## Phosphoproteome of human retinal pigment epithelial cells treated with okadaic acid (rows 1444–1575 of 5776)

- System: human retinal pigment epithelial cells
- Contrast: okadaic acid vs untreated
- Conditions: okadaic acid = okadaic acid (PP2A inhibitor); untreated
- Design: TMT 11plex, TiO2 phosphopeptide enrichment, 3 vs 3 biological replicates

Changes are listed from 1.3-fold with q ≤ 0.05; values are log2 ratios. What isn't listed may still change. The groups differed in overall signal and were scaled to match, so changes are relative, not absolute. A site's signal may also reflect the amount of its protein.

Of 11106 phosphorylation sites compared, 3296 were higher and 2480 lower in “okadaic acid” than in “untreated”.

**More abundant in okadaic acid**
{"gene": "ZC3HAV1", "residue": "S310", "accession": "Q7Z2W4", "name": "Zinc finger CCCH-type antiviral protein 1", "log2 fold change": "+1.7"}
{"gene": "AHNAK2", "residue": "S3346", "accession": "Q8IVF2", "name": "Protein AHNAK2", "log2 fold change": "+1.7"}
{"gene": "LUZP1", "residue": "S384", "accession": "Q86V48", "name": "Leucine zipper protein 1", "log2 fold change": "+1.7"}
{"gene": "TASOR", "residue": "S673", "accession": "Q9UK61", "name": "Protein TASOR", "log2 fold change": "+1.7"}
{"gene": "VIM", "residue": "S51", "accession": "P08670", "name": "Vimentin", "log2 fold change": "+1.7"}
{"gene": "VTI1B", "residue": "S145", "accession": "Q9UEU0", "name": "Vesicle transport through interaction with t-SNAREs homolog 1B", "log2 fold change": "+1.7"}
{"gene": "KANK2", "residue": "S356", "accession": "Q63ZY3", "name": "KN motif and ankyrin repeat domain-containing protein 2", "log2 fold change": "+1.7"}
{"gene": "LRIF1", "residue": "S502", "accession": "Q5T3J3", "name": "Ligand-dependent nuclear receptor-interacting factor 1", "log2 fold change": "+1.7"}
{"gene": "NEK9", "residue": "T333", "accession": "Q8TD19", "name": "Serine/threonine-protein kinase Nek9", "log2 fold change": "+1.7"}
{"gene": "USP10", "residue": "S226", "accession": "Q14694", "name": "Ubiquitin carboxyl-terminal hydrolase 10", "log2 fold change": "+1.7"}
{"gene": "SNW1", "residue": "S33", "accession": "Q13573", "name": "SNW domain-containing protein 1", "log2 fold change": "+1.7"}
{"gene": "HNRNPA0", "residue": "S188", "accession": "Q13151", "name": "Heterogeneous nuclear ribonucleoprotein A0", "log2 fold change": "+1.7"}
{"gene": "LTO1", "residue": "S136", "accession": "Q8WV07", "name": "Protein LTO1 homolog", "log2 fold change": "+1.7"}
{"gene": "PSD3", "residue": "S750", "accession": "Q9NYI0", "name": "PH and SEC7 domain-containing protein 3", "log2 fold change": "+1.7"}
{"gene": "EIF3E", "residue": "S442", "accession": "P60228", "name": "Eukaryotic translation initiation factor 3 subunit E", "log2 fold change": "+1.7"}
{"gene": "DBNL", "residue": "S141", "accession": "Q9UJU6", "name": "Drebrin-like protein", "log2 fold change": "+1.7"}
{"gene": "UBE2T", "residue": "S184", "accession": "Q9NPD8", "name": "Ubiquitin-conjugating enzyme E2 T", "log2 fold change": "+1.7"}
{"gene": "CENPF", "residue": "S2922", "accession": "P49454", "name": "Centromere protein F", "log2 fold change": "+1.6"}
{"gene": "TBC1D10B", "residue": "T135", "accession": "Q4KMP7", "name": "TBC1 domain family member 10B", "log2 fold change": "+1.6"}
{"gene": "MAP4K5", "residue": "S335", "accession": "Q9Y4K4", "name": "Mitogen-activated protein kinase kinase kinase kinase 5", "log2 fold change": "+1.6"}
{"gene": "CDC27", "residue": "S426", "accession": "P30260", "name": "Cell division cycle protein 27 homolog", "log2 fold change": "+1.6"}
{"gene": "RBIS", "residue": "S69", "accession": "Q8N0T1", "name": "Ribosomal biogenesis factor", "log2 fold change": "+1.6"}
{"gene": "GRSF1", "residue": "S118", "accession": "Q12849", "name": "G-rich sequence factor 1", "log2 fold change": "+1.6"}
{"gene": "SLAIN2", "residue": "S413", "accession": "Q9P270", "name": "SLAIN motif-containing protein 2", "log2 fold change": "+1.6"}
{"gene": "VIM", "residue": "S9", "accession": "P08670", "name": "Vimentin", "log2 fold change": "+1.6"}
{"gene": "LMNA", "residue": "T424", "accession": "P02545", "name": "Prelamin-A/C", "log2 fold change": "+1.6"}
{"gene": "EHMT2", "residue": "S246", "accession": "Q96KQ7", "name": "Histone-lysine N-methyltransferase EHMT2", "log2 fold change": "+1.6"}
{"gene": "RPA1", "residue": "S384", "accession": "P27694", "name": "Replication protein A 70 kDa DNA-binding subunit", "log2 fold change": "+1.6"}
{"gene": "PTDSS1", "residue": "S11", "accession": "P48651", "name": "Phosphatidylserine synthase 1", "log2 fold change": "+1.6"}
{"gene": "NAV1", "residue": "S754", "accession": "Q8NEY1", "name": "Neuron navigator 1", "log2 fold change": "+1.6"}
{"gene": "RPS6KA3", "residue": "S715", "accession": "P51812", "name": "Ribosomal protein S6 kinase alpha-3", "log2 fold change": "+1.6"}
{"gene": "AKAP11", "residue": "S1240", "accession": "Q9UKA4", "name": "A-kinase anchor protein 11", "log2 fold change": "+1.6"}
{"gene": "PARP4", "residue": "S1223", "accession": "Q9UKK3", "name": "Protein mono-ADP-ribosyltransferase PARP4", "log2 fold change": "+1.6"}
{"gene": "KRT18", "residue": "S18", "accession": "P05783", "name": "Keratin, type I cytoskeletal 18", "log2 fold change": "+1.6"}
{"gene": "SEPTIN9", "residue": "S59", "accession": "Q9UHD8", "name": "Septin-9", "log2 fold change": "+1.6"}
{"gene": "PARP4", "residue": "S1186", "accession": "Q9UKK3", "name": "Protein mono-ADP-ribosyltransferase PARP4", "log2 fold change": "+1.6"}
{"gene": "RBM10", "residue": "S845", "accession": "P98175", "name": "RNA-binding protein 10", "log2 fold change": "+1.6"}
{"gene": "RAB3GAP2", "residue": "S450", "accession": "Q9H2M9", "name": "Rab3 GTPase-activating protein non-catalytic subunit", "log2 fold change": "+1.6"}
{"gene": "NADSYN1", "residue": "S701", "accession": "Q6IA69", "name": "Glutamine-dependent NAD(+) synthetase", "log2 fold change": "+1.6"}
{"gene": "ZZEF1", "residue": "S1537 and/or S1540", "accession": "O43149", "name": "Zinc finger ZZ-type and EF-hand domain-containing protein 1", "log2 fold change": "+1.6"}
{"gene": "MAPK3", "residue": "T202", "accession": "P27361", "name": "Mitogen-activated protein kinase 3", "log2 fold change": "+1.6"}
{"gene": "ERCC6L", "residue": "S864", "accession": "Q2NKX8", "name": "DNA excision repair protein ERCC-6-like", "log2 fold change": "+1.6"}
{"gene": "MAP1B", "residue": "T1282", "accession": "P46821", "name": "Microtubule-associated protein 1B", "log2 fold change": "+1.6"}
{"gene": "AHNAK2", "residue": "S985", "accession": "Q8IVF2", "name": "Protein AHNAK2", "log2 fold change": "+1.6"}
{"gene": "MBD3", "residue": "S56", "accession": "O95983", "name": "Methyl-CpG-binding domain protein 3", "log2 fold change": "+1.6"}
{"gene": "SH3KBP1", "residue": "S468", "accession": "Q96B97", "name": "SH3 domain-containing kinase-binding protein 1", "log2 fold change": "+1.6"}
{"gene": "HNRNPH3", "residue": "S298", "accession": "P31942", "name": "Heterogeneous nuclear ribonucleoprotein H3", "log2 fold change": "+1.6"}
{"gene": "CAMK2G", "residue": "T306", "accession": "Q13555", "name": "Calcium/calmodulin-dependent protein kinase type II subunit gamma", "log2 fold change": "+1.6"}
{"gene": "CALD1", "residue": "S131", "accession": "Q05682", "name": "Caldesmon", "log2 fold change": "+1.6"}
{"gene": "AHNAK", "residue": "S572", "accession": "Q09666", "name": "Neuroblast differentiation-associated protein AHNAK", "log2 fold change": "+1.6"}
{"gene": "CDC42EP4", "residue": "S344", "accession": "Q9H3Q1", "name": "Cdc42 effector protein 4", "log2 fold change": "+1.6"}
{"gene": "VASP", "residue": "T284", "accession": "P50552", "name": "Vasodilator-stimulated phosphoprotein", "log2 fold change": "+1.6"}
{"gene": "NEMF", "residue": "S831", "accession": "O60524", "name": "Ribosome quality control complex subunit NEMF", "log2 fold change": "+1.6"}
{"gene": "PCBP1", "residue": "T255", "accession": "Q15365", "name": "Poly(rC)-binding protein 1", "log2 fold change": "+1.6"}
{"gene": "TRIP6", "residue": "S92", "accession": "Q15654", "name": "Thyroid receptor-interacting protein 6", "log2 fold change": "+1.6"}
{"gene": "MSN", "residue": "S384", "accession": "P26038", "name": "Moesin", "log2 fold change": "+1.6"}
{"gene": "CTPS1", "residue": "S587", "accession": "P17812", "name": "CTP synthase 1", "log2 fold change": "+1.6"}
{"gene": "DPYSL3", "residue": "T514", "accession": "Q14195", "name": "Dihydropyrimidinase-related protein 3", "log2 fold change": "+1.6"}
{"gene": "VIM", "residue": "S42", "accession": "P08670", "name": "Vimentin", "log2 fold change": "+1.6"}
{"gene": "MAP1B", "residue": "S1486", "accession": "P46821", "name": "Microtubule-associated protein 1B", "log2 fold change": "+1.6"}
{"gene": "NUMA1", "residue": "S1853", "accession": "Q14980", "name": "Nuclear mitotic apparatus protein 1", "log2 fold change": "+1.6"}
{"gene": "CCDC88A", "residue": "T1421", "accession": "Q3V6T2", "name": "Girdin", "log2 fold change": "+1.6"}
{"gene": "ANLN", "residue": "T341", "accession": "Q9NQW6", "name": "Anillin", "log2 fold change": "+1.6"}
{"gene": "FLNA", "residue": "S1533", "accession": "P21333", "name": "Filamin-A", "log2 fold change": "+1.6"}
{"gene": "MYO9B", "residue": "T733", "accession": "Q13459", "name": "Unconventional myosin-IXb", "log2 fold change": "+1.6"}
{"gene": "NUMA1", "residue": "S1856", "accession": "Q14980", "name": "Nuclear mitotic apparatus protein 1", "log2 fold change": "+1.6"}

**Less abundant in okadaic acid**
{"gene name": "TNKS1BP1", "site": "S1552", "protein id": "Q9C0C2", "description": "182 kDa tankyrase-1-binding protein", "log2 fold change": -0.6}
{"gene name": "ARGLU1", "site": "S77", "protein id": "Q9NWB6", "description": "Arginine and glutamate-rich protein 1", "log2 fold change": -0.6}
{"gene name": "SPEN", "site": "S1252", "protein id": "Q96T58", "description": "Msx2-interacting protein", "log2 fold change": -0.6}
{"gene name": "AHCTF1", "site": "S1996", "protein id": "Q8WYP5", "description": "Protein ELYS", "log2 fold change": -0.6}
{"gene name": "MAP1B", "site": "S1016", "protein id": "P46821", "description": "Microtubule-associated protein 1B", "log2 fold change": -0.6}
{"gene name": "ERF", "site": "S489", "protein id": "P50548", "description": "ETS domain-containing transcription factor ERF", "log2 fold change": -0.6}
{"gene name": "PHACTR4", "site": "S118", "protein id": "Q8IZ21", "description": "Phosphatase and actin regulator 4", "log2 fold change": -0.6}
{"gene name": "ATRX", "site": "S1527", "protein id": "P46100", "description": "Transcriptional regulator ATRX", "log2 fold change": -0.6}
{"gene name": "MICAL3", "site": "S1704", "protein id": "Q7RTP6", "description": "[F-actin]-monooxygenase MICAL3", "log2 fold change": -0.6}
{"gene name": "SUN2", "site": "T107", "protein id": "Q9UH99", "description": "SUN domain-containing protein 2", "log2 fold change": -0.6}
{"gene name": "UTP18", "site": "S206", "protein id": "Q9Y5J1", "description": "U3 small nucleolar RNA-associated protein 18 homolog", "log2 fold change": -0.6}
{"gene name": "NELFE", "site": "S178", "protein id": "P18615", "description": "Negative elongation factor E", "log2 fold change": -0.6}
{"gene name": "RNPS1", "site": "T161", "protein id": "Q15287", "description": "RNA-binding protein with serine-rich domain 1", "log2 fold change": -0.6}
{"gene name": "OSBPL1A", "site": "S890", "protein id": "Q9BXW6", "description": "Oxysterol-binding protein-related protein 1", "log2 fold change": -0.6}
{"gene name": "ABCF1", "site": "S228", "protein id": "Q8NE71", "description": "ATP-binding cassette sub-family F member 1", "log2 fold change": -0.6}
{"gene name": "SRRM2", "site": "S455", "protein id": "Q9UQ35", "description": "Serine/arginine repetitive matrix protein 2", "log2 fold change": -0.6}
{"gene name": "NUF2", "site": "S247", "protein id": "Q9BZD4", "description": "Kinetochore protein Nuf2", "log2 fold change": -0.6}
{"gene name": "SYNRG", "site": "S752", "protein id": "Q9UMZ2", "description": "Synergin gamma", "log2 fold change": -0.6}
{"gene name": "ZC3H13", "site": "S993", "protein id": "Q5T200", "description": "Zinc finger CCCH domain-containing protein 13", "log2 fold change": -0.6}
{"gene name": "ITPRID2", "site": "S644", "protein id": "P28290", "description": "Protein ITPRID2", "log2 fold change": -0.6}
{"gene name": "AFF4", "site": "T674", "protein id": "Q9UHB7", "description": "AF4/FMR2 family member 4", "log2 fold change": -0.6}
{"gene name": "NCOA7", "site": "S502", "protein id": "Q8NI08", "description": "Nuclear receptor coactivator 7", "log2 fold change": -0.6}
{"gene name": "RRBP1", "site": "S573", "protein id": "Q9P2E9", "description": "Ribosome-binding protein 1", "log2 fold change": -0.6}
{"gene name": "CTNNA1", "site": "S641", "protein id": "P35221", "description": "Catenin alpha-1", "log2 fold change": -0.6}
{"gene name": "TRA2A", "site": "S18 and/or T24", "protein id": "Q13595", "description": "Transformer-2 protein homolog alpha", "log2 fold change": -0.6}
{"gene name": "SAFB", "site": "S582", "protein id": "Q15424", "description": "Scaffold attachment factor B1", "log2 fold change": -0.6}
{"gene name": "SRRM1", "site": "S528", "protein id": "Q8IYB3", "description": "Serine/arginine repetitive matrix protein 1", "log2 fold change": -0.6}
{"gene name": "PHLDB2", "site": "S489", "protein id": "Q86SQ0", "description": "Pleckstrin homology-like domain family B member 2", "log2 fold change": -0.6}
{"gene name": "SNTB2", "site": "S95", "protein id": "Q13425", "description": "Beta-2-syntrophin", "log2 fold change": -0.6}
{"gene name": "ECT2", "site": "T359", "protein id": "Q9H8V3", "description": "Protein ECT2", "log2 fold change": -0.6}
{"gene name": "CDC42BPA", "site": "S1651", "protein id": "Q5VT25", "description": "Serine/threonine-protein kinase MRCK alpha", "log2 fold change": -0.6}
{"gene name": "ATAD5", "site": "T1213", "protein id": "Q96QE3", "description": "ATPase family AAA domain-containing protein 5", "log2 fold change": -0.6}
{"gene name": "SYAP1", "site": "S273", "protein id": "Q96A49", "description": "Synapse-associated protein 1", "log2 fold change": -0.6}
{"gene name": "ATXN2", "site": "T771", "protein id": "Q99700", "description": "Ataxin-2", "log2 fold change": -0.6}
{"gene name": "HJURP", "site": "S412", "protein id": "Q8NCD3", "description": "Holliday junction recognition protein", "log2 fold change": -0.6}
{"gene name": "TFAP4", "site": "S124", "protein id": "Q01664", "description": "Transcription factor AP-4", "log2 fold change": -0.6}
{"gene name": "PCM1", "site": "S1730", "protein id": "Q15154", "description": "Pericentriolar material 1 protein", "log2 fold change": -0.6}
{"gene name": "NUCKS1", "site": "S73", "protein id": "Q9H1E3", "description": "Nuclear ubiquitous casein and cyclin-dependent kinase substrate 1", "log2 fold change": -0.6}
{"gene name": "TCOF1", "site": "S1228", "protein id": "Q13428", "description": "Treacle protein", "log2 fold change": -0.6}
{"gene name": "ATRX", "site": "T1529", "protein id": "P46100", "description": "Transcriptional regulator ATRX", "log2 fold change": -0.6}
{"gene name": "TNKS1BP1", "site": "S494", "protein id": "Q9C0C2", "description": "182 kDa tankyrase-1-binding protein", "log2 fold change": -0.6}
{"gene name": "PITPNM1", "site": "S373", "protein id": "O00562", "description": "Membrane-associated phosphatidylinositol transfer protein 1", "log2 fold change": -0.6}
{"gene name": "UTP11", "site": "S241", "protein id": "Q9Y3A2", "description": "Probable U3 small nucleolar RNA-associated protein 11", "log2 fold change": -0.6}
{"gene name": "RRBP1", "site": "S583", "protein id": "Q9P2E9", "description": "Ribosome-binding protein 1", "log2 fold change": -0.6}
{"gene name": "NCOR1", "site": "S1196", "protein id": "O75376", "description": "Nuclear receptor corepressor 1", "log2 fold change": -0.6}
{"gene name": "HASPIN", "site": "S147", "protein id": "Q8TF76", "description": "Serine/threonine-protein kinase haspin", "log2 fold change": -0.6}
{"gene name": "ARFGAP1", "site": "S284", "protein id": "Q8N6T3", "description": "ADP-ribosylation factor GTPase-activating protein 1", "log2 fold change": -0.6}
{"gene name": "ZC3H18", "site": "S67", "protein id": "Q86VM9", "description": "Zinc finger CCCH domain-containing protein 18", "log2 fold change": -0.6}
{"gene name": "TRA2B", "site": "S99", "protein id": "P62995", "description": "Transformer-2 protein homolog beta", "log2 fold change": -0.6}
{"gene name": "XRCC6", "site": "S27", "protein id": "P12956", "description": "X-ray repair cross-complementing protein 6", "log2 fold change": -0.6}
{"gene name": "BCLAF1", "site": "S177", "protein id": "Q9NYF8", "description": "Bcl-2-associated transcription factor 1", "log2 fold change": -0.6}
{"gene name": "WTIP", "site": "S96", "protein id": "A6NIX2", "description": "Wilms tumor protein 1-interacting protein", "log2 fold change": -0.6}
{"gene name": "WDR43", "site": "S77", "protein id": "Q15061", "description": "WD repeat-containing protein 43", "log2 fold change": -0.6}
{"gene name": "COPB2", "site": "S859", "protein id": "P35606", "description": "Coatomer subunit beta'", "log2 fold change": -0.6}
{"gene name": "SRRM2", "site": "S1691", "protein id": "Q9UQ35", "description": "Serine/arginine repetitive matrix protein 2", "log2 fold change": -0.6}
{"gene name": "HTATSF1", "site": "S624", "protein id": "O43719", "description": "17S U2 SnRNP complex component HTATSF1", "log2 fold change": -0.6}
{"gene name": "CBX8", "site": "S191", "protein id": "Q9HC52", "description": "Chromobox protein homolog 8", "log2 fold change": -0.6}
{"gene name": "PML", "site": "S518", "protein id": "P29590", "description": "Protein PML", "log2 fold change": -0.6}
{"gene name": "MAP1A", "site": "S1675", "protein id": "P78559", "description": "Microtubule-associated protein 1A", "log2 fold change": -0.6}
{"gene name": "MAP1A", "site": "S527", "protein id": "P78559", "description": "Microtubule-associated protein 1A", "log2 fold change": -0.6}
{"gene name": "STK11IP", "site": "S761", "protein id": "Q8N1F8", "description": "Serine/threonine-protein kinase 11-interacting protein", "log2 fold change": -0.6}
{"gene name": "SMARCC2", "site": "S304", "protein id": "Q8TAQ2", "description": "SWI/SNF complex subunit SMARCC2", "log2 fold change": -0.6}
{"gene name": "PA2G4", "site": "S2", "protein id": "Q9UQ80", "description": "Proliferation-associated protein 2G4", "log2 fold change": -0.6}
{"gene name": "CKAP4", "site": "S17", "protein id": "Q07065", "description": "Cytoskeleton-associated protein 4", "log2 fold change": -0.6}
{"gene name": "NSD3", "site": "T583", "protein id": "Q9BZ95", "description": "Histone-lysine N-methyltransferase NSD3", "log2 fold change": -0.6}
{"gene name": "PRRC2A", "site": "S1671", "protein id": "P48634", "description": "Protein PRRC2A", "log2 fold change": -0.6}